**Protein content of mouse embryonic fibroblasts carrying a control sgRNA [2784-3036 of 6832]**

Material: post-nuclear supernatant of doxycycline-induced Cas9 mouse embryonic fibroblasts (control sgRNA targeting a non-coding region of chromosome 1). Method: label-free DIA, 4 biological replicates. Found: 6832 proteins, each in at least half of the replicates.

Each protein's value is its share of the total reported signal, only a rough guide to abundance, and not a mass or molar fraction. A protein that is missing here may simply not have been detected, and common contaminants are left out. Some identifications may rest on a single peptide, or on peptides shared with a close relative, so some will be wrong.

| gene | protein | share (ppm) | detected in |
| --- | --- | --- | --- |
| Wdr89 | WD repeat-containing protein 89 | 28 | 4/4 |
| Apoo | MICOS complex subunit Mic26 | 28 | 4/4 |
| Tmem70 | Transmembrane protein 70, mitochondrial | 28 | 4/4 |
| Nit2 | Omega-amidase NIT2 | 28 | 4/4 |
| Cnot9 | CCR4-NOT transcription complex subunit 9 | 28 | 4/4 |
| Gga1 | ADP-ribosylation factor-binding protein GGA1 | 28 | 4/4 |
| Gjb3 | Gap junction beta-3 protein | 28 | 4/4 |
| Arpin | Arpin | 28 | 4/4 |
| Fbxo6 | F-box only protein 6 | 28 | 4/4 |
| Abhd12 | Lysophosphatidylserine lipase ABHD12 | 28 | 4/4 |
| Ints3 | Integrator complex subunit 3 | 28 | 4/4 |
| Nfkb1 | Nuclear factor NF-kappa-B p105 subunit | 27 | 4/4 |
| Sec24a | Protein transport protein Sec24A | 27 | 4/4 |
| Use1 | Vesicle transport protein USE1 | 27 | 4/4 |
| Arpc5l | Actin-related protein 2/3 complex subunit 5-like protein | 27 | 4/4 |
| Itpr3 | Inositol 1,4,5-trisphosphate-gated calcium channel ITPR3 | 27 | 4/4 |
| Cdc40 | Pre-mRNA-processing factor 17 | 27 | 4/4 |
| Mrps7 | Small ribosomal subunit protein uS7m | 27 | 4/4 |
| Pom121 | Nuclear envelope pore membrane protein POM 121 | 27 | 4/4 |
| Iws1 | Protein IWS1 homolog | 27 | 4/4 |
| Wdr11 | WD repeat-containing protein 11 | 27 | 4/4 |
| Nr2f2 | COUP transcription factor 2 | 27 | 4/4 |
| Mrpl40 | Large ribosomal subunit protein mL40 | 27 | 4/4 |
| Sdc4 | Syndecan-4 | 27 | 4/4 |
| Mdc1 | Mediator of DNA damage checkpoint protein 1 | 27 | 4/4 |
| Specc1l | Cytospin-A | 27 | 4/4 |
| Abcc1 | Multidrug resistance-associated protein 1 | 27 | 4/4 |
| Mrpl44 | Large ribosomal subunit protein mL44 | 27 | 4/4 |
| Ipo11 | Importin-11 | 27 | 4/4 |
| Tsen34 | tRNA-splicing endonuclease subunit Sen34 | 27 | 4/4 |
| Vma21 | Vacuolar ATPase assembly integral membrane protein Vma21 | 27 | 4/4 |
| Osbpl11 | Oxysterol-binding protein-related protein 11 | 27 | 4/4 |
| Csnk1e | Casein kinase I isoform epsilon | 27 | 4/4 |
| Hgh1 | Protein HGH1 homolog | 27 | 4/4 |
| Skic8 | Superkiller complex protein 8 | 27 | 4/4 |
| Uck2 | Uridine-cytidine kinase 2 | 27 | 4/4 |
| Vps45 | Vacuolar protein sorting-associated protein 45 | 27 | 4/4 |
| Kctd5 | BTB/POZ domain-containing protein KCTD5 | 27 | 4/4 |
| Cwf19l1 | CWF19-like protein 1 | 27 | 4/4 |
| Anapc7 | Anaphase-promoting complex subunit 7 | 27 | 4/4 |
| Tuba8 | Tubulin alpha-8 chain | 27 | 4/4 |
| Pxdn | Peroxidasin homolog | 27 | 4/4 |
| Pycr1 | Pyrroline-5-carboxylate reductase 1, mitochondrial | 27 | 4/4 |
| Rabggtb | Geranylgeranyl transferase type-2 subunit beta | 27 | 4/4 |
| Esf1 | ESF1 homolog | 27 | 4/4 |
| Tor1b | Torsin-1B | 27 | 4/4 |
| Stag2 | Cohesin subunit SA-2 | 27 | 4/4 |
| Ttc1 | Tetratricopeptide repeat protein 1 | 27 | 4/4 |
| Zftraf1 | Zinc finger TRAF-type-containing protein 1 | 27 | 4/4 |
| Tmem14c | Transmembrane protein 14C | 27 | 4/4 |
| Rraga | Ras-related GTP-binding protein A | 27 | 4/4 |
| Mipep | Mitochondrial intermediate peptidase | 27 | 4/4 |
| Btaf1 | B-TFIID TATA-box binding protein associated factor 1 | 27 | 4/4 |
| Adi1 | Acireductone dioxygenase | 27 | 4/4 |
| Spag9 | C-Jun-amino-terminal kinase-interacting protein 4 | 27 | 4/4 |
| Skic2 | Superkiller complex protein 2 | 27 | 4/4 |
| Pecr | Peroxisomal trans-2-enoyl-CoA reductase | 27 | 4/4 |
| Ascc3 | Activating signal cointegrator 1 complex subunit 3 | 27 | 4/4 |
| Stk10 | Serine/threonine-protein kinase 10 | 27 | 4/4 |
| Sirt6 | NAD-dependent protein deacylase sirtuin-6 | 27 | 4/4 |
| Tmem263 | Transmembrane protein 263 | 27 | 4/4 |
| Pccb | Propionyl-CoA carboxylase beta chain, mitochondrial | 27 | 4/4 |
| Hspbap1 | HSPB1-associated protein 1 | 26 | 4/4 |
| Rai14 | Ankycorbin | 26 | 4/4 |
| Lima1 | LIM domain and actin-binding protein 1 | 26 | 4/4 |
| Il6st | Interleukin-6 receptor subunit beta | 26 | 4/4 |
| Zc3h7b | Zinc finger CCCH type containing 7B | 26 | 4/4 |
| Wdr70 | WD repeat-containing protein 70 | 26 | 4/4 |
| Nqo1 | NAD(P)H dehydrogenase [quinone] 1 | 26 | 4/4 |
| Plekho2 | Pleckstrin homology domain-containing family O member 2 | 26 | 4/4 |
| Hmgn5 | High mobility group nucleosome-binding domain-containing protein 5 | 26 | 4/4 |
| Chmp1b2 | Charged multivesicular body protein 1B2 | 26 | 4/4 |
| Maged2 | MAGE family member D2 | 26 | 4/4 |
| Srsf10 | Serine/arginine-rich splicing factor 10 | 26 | 4/4 |
| Gna13 | Guanine nucleotide-binding protein subunit alpha-13 | 26 | 4/4 |
| Kgd4 | Alpha-ketoglutarate dehydrogenase component 4 | 26 | 4/4 |
| Smap1 | Stromal membrane-associated protein 1 | 26 | 4/4 |
| Ptk2 | Focal adhesion kinase 1 | 26 | 4/4 |
| Bola1 | BolA-like protein 1 | 26 | 4/4 |
| Mon2 | Protein MON2 homolog | 26 | 4/4 |
| Qrich1 | Transcriptional regulator QRICH1 | 26 | 4/4 |
| Yipf5 | Protein YIPF5 | 26 | 4/4 |
| Smarcd2 | SWI/SNF-related matrix-associated actin-dependent regulator of chromatin subfamily D member 2 | 26 | 4/4 |
| Pelp1 | Proline-, glutamic acid- and leucine-rich protein 1 | 26 | 4/4 |
| Crebbp | Histone lysine acetyltransferase CREBBP | 26 | 4/4 |
| Supt6h | Transcription elongation factor SPT6 | 26 | 4/4 |
| Dhrs13 | Dehydrogenase/reductase SDR family member 13 | 26 | 4/4 |
| Dock11 | Dedicator of cytokinesis protein 11 | 26 | 4/4 |
| Sys1 | Protein SYS1 homolog | 26 | 3/4 |
| Cwc22 | Pre-mRNA-splicing factor CWC22 homolog | 26 | 4/4 |
| Pigt | GPI-anchor transamidase component PIGT | 26 | 4/4 |
| Nktr | NK-tumor recognition protein | 26 | 4/4 |
| Ccdc134 | Coiled-coil domain-containing protein 134 | 26 | 4/4 |
| Plbd2 | Putative phospholipase B-like 2 | 26 | 4/4 |
| Dhx38 | RNA helicase | 26 | 4/4 |
| Gng12 | Guanine nucleotide-binding protein G(I)/G(S)/G(O) subunit gamma-12 | 26 | 4/4 |
| Isoc1 | Isochorismatase domain-containing protein 1 | 26 | 4/4 |
| Mrpl16 | Large ribosomal subunit protein uL16m | 26 | 4/4 |
| Trappc3 | Trafficking protein particle complex subunit 3 | 26 | 4/4 |
| Tmed4 | Transmembrane emp24 domain-containing protein 4 | 26 | 4/4 |
| Tbca | Tubulin-specific chaperone A | 26 | 4/4 |
| Hbs1l | HBS1-like protein | 26 | 4/4 |
| Ddx56 | Probable ATP-dependent RNA helicase DDX56 | 26 | 4/4 |
| Mrfap1 | MORF4 family-associated protein 1 | 26 | 4/4 |
| Pogz | Pogo transposable element with ZNF domain | 26 | 4/4 |
| Ppm1f | Protein phosphatase 1F | 26 | 4/4 |
| Usp16 | Ubiquitin carboxyl-terminal hydrolase 16 | 26 | 4/4 |
| Mdn1 | Midasin | 26 | 4/4 |
| Pkd2 | Polycystin-2 | 26 | 4/4 |
| Pard6b | Partitioning defective 6 homolog beta | 26 | 4/4 |
| Vps36 | Vacuolar protein-sorting-associated protein 36 | 26 | 4/4 |
| Paf1 | RNA polymerase II-associated factor 1 homolog | 26 | 4/4 |
| Heatr1 | HEAT repeat-containing protein 1 | 26 | 4/4 |
| Rin1 | Ras and Rab interactor 1 | 26 | 4/4 |
| Egfr | Epidermal growth factor receptor | 26 | 4/4 |
| Nudt3 | Diphosphoinositol polyphosphate phosphohydrolase 1 | 26 | 4/4 |
| Abcb1b | ATP-dependent translocase ABCB1 | 26 | 4/4 |
| Lactb | Serine beta-lactamase-like protein LACTB, mitochondrial | 26 | 4/4 |
| Tmem230 | Transmembrane protein 230 | 26 | 4/4 |
| Adprh | ADP-ribosylhydrolase ARH1 | 26 | 4/4 |
| Timm17b | Mitochondrial import inner membrane translocase subunit Tim17-B | 26 | 4/4 |
| Mettl13 | eEF1A lysine and N-terminal methyltransferase | 26 | 4/4 |
| Pakap | PALM2-AKAP2 fusion protein | 26 | 4/4 |
| Micu2 | Calcium uptake protein 2, mitochondrial | 26 | 4/4 |
| Cc2d1a | Coiled-coil and C2 domain-containing protein 1A | 26 | 4/4 |
| Acy1 | Aminoacylase-1 | 26 | 4/4 |
| Morc2a | ATPase MORC2A | 26 | 4/4 |
| Lig3 | DNA ligase 3 | 26 | 4/4 |
| Mospd2 | Motile sperm domain-containing protein 2 | 26 | 4/4 |
| Taf2 | Transcription initiation factor TFIID subunit 2 | 26 | 4/4 |
| Rnaseh2a | Ribonuclease H2 subunit A | 26 | 4/4 |
| Fbxw8 | F-box/WD repeat-containing protein 8 | 26 | 4/4 |
| Bcar1 | Breast cancer anti-estrogen resistance protein 1 | 26 | 4/4 |
| Cyld | Ubiquitin carboxyl-terminal hydrolase CYLD | 26 | 4/4 |
| Acad8 | Isobutyryl-CoA dehydrogenase, mitochondrial | 26 | 4/4 |
| Dsp | Desmoplakin | 26 | 4/4 |
| Pak1 | Serine/threonine-protein kinase PAK 1 | 26 | 4/4 |
| Pfkp | ATP-dependent 6-phosphofructokinase, platelet type | 26 | 4/4 |
| Polr1d | DNA-directed RNA polymerases I and III subunit RPAC2 | 26 | 4/4 |
| Pcyox1 | Prenylcysteine oxidase 1 | 26 | 4/4 |
| Rpf2 | Ribosome production factor 2 homolog | 26 | 4/4 |
| Anapc10 | Anaphase-promoting complex subunit 10 | 26 | 4/4 |
| Zfr | Zinc finger RNA-binding protein | 25 | 4/4 |
| Mrps2 | Small ribosomal subunit protein uS2m | 25 | 4/4 |
| Hagh | Hydroxyacylglutathione hydrolase, mitochondrial | 25 | 4/4 |
| Hirip3 | HIRA-interacting protein 3 | 25 | 4/4 |
| Mark3 | MAP/microtubule affinity-regulating kinase 3 | 25 | 4/4 |
| Poglut3 | Protein O-glucosyltransferase 3 | 25 | 4/4 |
| Pnn | Pinin | 25 | 4/4 |
| Hook3 | Protein Hook homolog 3 | 25 | 4/4 |
| Nid2 | Nidogen-2 | 25 | 4/4 |
| Agl | Glycogen debranching enzyme | 25 | 4/4 |
| Fyttd1 | UAP56-interacting factor | 25 | 4/4 |
| Ubxn4 | UBX domain-containing protein 4 | 25 | 4/4 |
| Mtmr2 | Phosphatidylinositol-3,5-bisphosphate 3-phosphatase MTMR2 | 25 | 4/4 |
| Bcl7c | B-cell CLL/lymphoma 7 protein family member C | 25 | 4/4 |
| Cog7 | Conserved oligomeric Golgi complex subunit 7 | 25 | 4/4 |
| Mettl1 | tRNA (guanine-N(7)-)-methyltransferase | 25 | 4/4 |
| Laptm4a | Lysosomal-associated transmembrane protein 4A | 25 | 4/4 |
| Mrpl20 | Large ribosomal subunit protein bL20m | 25 | 4/4 |
| Mrrf | Ribosome-recycling factor, mitochondrial | 25 | 4/4 |
| Mast4 | Microtubule-associated serine/threonine-protein kinase 4 | 25 | 4/4 |
| Dus3l | tRNA-dihydrouridine(47) synthase [NAD(P)(+)]-like | 25 | 4/4 |
| Pik3r4 | Phosphoinositide 3-kinase regulatory subunit 4 | 25 | 4/4 |
| Ube2q1 | Ubiquitin-conjugating enzyme E2 Q1 | 25 | 4/4 |
| Pdcd2 | Programmed cell death protein 2 | 25 | 4/4 |
| Ash2l | Set1/Ash2 histone methyltransferase complex subunit ASH2 | 25 | 4/4 |
| Ppp4r2 | Serine/threonine-protein phosphatase 4 regulatory subunit 2 | 25 | 4/4 |
| Qtrt1 | Queuine tRNA-ribosyltransferase catalytic subunit 1 | 25 | 4/4 |
| Rigi | Antiviral innate immune response receptor RIG-I | 25 | 4/4 |
| Dda1 | DET1- and DDB1-associated protein 1 | 25 | 4/4 |
| Ccdc22 | Coiled-coil domain-containing protein 22 | 25 | 4/4 |
| Patl1 | Protein PAT1 homolog 1 | 25 | 4/4 |
| Fat1 | FAT atypical cadherin 1 | 25 | 4/4 |
| Msi2 | RNA-binding protein Musashi homolog 2 | 25 | 4/4 |
| Prim2 | DNA primase large subunit | 25 | 4/4 |
| Pdhx | Pyruvate dehydrogenase protein X component, mitochondrial | 25 | 4/4 |
| Parn | Poly(A)-specific ribonuclease PARN | 25 | 4/4 |
| Nsd3 | Histone-lysine N-methyltransferase NSD3 | 25 | 4/4 |
| Tacc3 | Transforming acidic coiled-coil-containing protein 3 | 25 | 4/4 |
| Coa3 | Cytochrome c oxidase assembly factor 3 homolog, mitochondrial | 25 | 4/4 |
| Mrpl53 | Large ribosomal subunit protein mL53 | 25 | 4/4 |
| Glb1 | Beta-galactosidase | 25 | 4/4 |
| Utp18 | U3 small nucleolar RNA-associated protein 18 homolog | 25 | 4/4 |
| Phf23 | PHD finger protein 23 | 25 | 4/4 |
| Gm2a | Ganglioside GM2 activator | 25 | 4/4 |
| Anapc2 | Anaphase-promoting complex subunit 2 | 25 | 4/4 |
| Rab4b | Ras-related protein Rab-4B | 25 | 4/4 |
| Skic3 | Superkiller complex protein 3 | 25 | 4/4 |
| Fzd2 | Frizzled-2 | 25 | 4/4 |
| Unk | RING finger protein unkempt homolog | 25 | 4/4 |
| Cdc16 | Cell division cycle protein 16 homolog | 25 | 4/4 |
| Lzic | Protein LZIC | 25 | 4/4 |
| Chmp5 | Charged multivesicular body protein 5 | 25 | 4/4 |
| Polr2a | DNA-directed RNA polymerase II subunit RPB1 | 24 | 4/4 |
| Atl2 | Atlastin-2 | 24 | 4/4 |
| Nup37 | Nucleoporin Nup37 | 24 | 4/4 |
| Tbc1d17 | TBC1 domain family member 17 | 24 | 4/4 |
| Bri3bp | BRI3-binding protein | 24 | 4/4 |
| Pla2g15 | Lysosomal phospholipase A and acyltransferase | 24 | 4/4 |
| Ddx11 | ATP-dependent DNA helicase DDX11 | 24 | 4/4 |
| Cops7b | COP9 signalosome complex subunit 7b | 24 | 4/4 |
| Herc4 | Probable E3 ubiquitin-protein ligase HERC4 | 24 | 4/4 |
| Fblim1 | Filamin-binding LIM protein 1 | 24 | 4/4 |
| Slc38a10 | Solute carrier family 38 member 10 | 24 | 4/4 |
| Dnaaf10 | Dynein axonemal assembly factor 10 | 24 | 4/4 |
| Wwc2 | Protein WWC2 | 24 | 4/4 |
| Sfswap | Splicing factor, suppressor of white-apricot homolog | 24 | 4/4 |
| Ltbp1 | Latent-transforming growth factor beta-binding protein 1 | 24 | 4/4 |
| Pwp2 | Periodic tryptophan protein 2 homolog | 24 | 4/4 |
| Arl8a | ADP-ribosylation factor-like protein 8A | 24 | 4/4 |
| Adissp | Adipose-secreted signaling protein | 24 | 4/4 |
| Golph3 | Golgi phosphoprotein 3 | 24 | 4/4 |
| Dock5 | Dedicator of cytokinesis protein 5 | 24 | 4/4 |
| Sdhc | Succinate dehydrogenase cytochrome b560 subunit, mitochondrial | 24 | 4/4 |
| Rab33b | Ras-related protein Rab-33B | 24 | 4/4 |
| Nacc1 | Nucleus accumbens-associated protein 1 | 24 | 4/4 |
| Foxp1 | Forkhead box protein P1 | 24 | 4/4 |
| Dnajb12 | DnaJ homolog subfamily B member 12 | 24 | 4/4 |
| Heatr5b | HEAT repeat-containing protein 5B | 24 | 4/4 |
| Uaca | Uveal autoantigen with coiled-coil domains and ankyrin repeats | 24 | 4/4 |
| Zmiz1 | Zinc finger MIZ domain-containing protein 1 | 24 | 4/4 |
| Washc2 | WASH complex subunit 2 | 24 | 4/4 |
| Ptbp2 | Polypyrimidine tract-binding protein 2 | 24 | 4/4 |
| Trim16 | Tripartite motif-containing protein 16 | 24 | 4/4 |
| Polr1b | DNA-directed RNA polymerase I subunit RPA2 | 24 | 4/4 |
| Nceh1 | Neutral cholesterol ester hydrolase 1 | 24 | 4/4 |
| Gla | Alpha-galactosidase A | 24 | 4/4 |
| Uqcc1 | Ubiquinol-cytochrome c reductase complex assembly factor 1 | 24 | 4/4 |
| Ankrd52 | Serine/threonine-protein phosphatase 6 regulatory ankyrin repeat subunit C | 24 | 4/4 |
| Ncbp2as2 | Ncbp2 antisense 2 (head to head) | 24 | 4/4 |
| Naa20 | N-alpha-acetyltransferase 20 | 24 | 4/4 |
| Fah | Fumarylacetoacetase | 24 | 4/4 |
| Ppp4r1 | Serine/threonine-protein phosphatase 4 regulatory subunit 1 | 24 | 4/4 |
| Armc8 | Armadillo repeat-containing protein 8 | 24 | 4/4 |
| Vps53 | Vacuolar protein sorting-associated protein 53 homolog | 24 | 4/4 |
| Tmsb4x | Thymosin beta-4 | 24 | 4/4 |
| Scyl1 | N-terminal kinase-like protein | 24 | 4/4 |
| Rwdd1 | RWD domain-containing protein 1 | 24 | 4/4 |
| Prkca | Protein kinase C alpha type | 24 | 4/4 |
| Lrch3 | DISP complex protein LRCH3 | 24 | 4/4 |
| Polr1a | DNA-directed RNA polymerase I subunit RPA1 | 24 | 4/4 |
| Rel | Proto-oncogene c-Rel | 24 | 4/4 |
| Mrps25 | Small ribosomal subunit protein mS25 | 24 | 4/4 |
| Pi4k2a | Phosphatidylinositol 4-kinase type 2-alpha | 24 | 4/4 |
| Edc3 | Enhancer of mRNA-decapping protein 3 | 24 | 4/4 |
| Slain2 | SLAIN motif-containing protein 2 | 24 | 4/4 |
| Sdcbp | Syntenin-1 | 24 | 4/4 |
| Ranbp10 | Ran-binding protein 10 | 24 | 4/4 |
| Tbcd | Tubulin-specific chaperone D | 24 | 4/4 |
| Tox4 | TOX high mobility group box family member 4 | 24 | 4/4 |
| Dock1 | Dedicator of cytokinesis protein 1 | 24 | 4/4 |
| Heatr6 | HEAT repeat-containing protein 6 | 24 | 4/4 |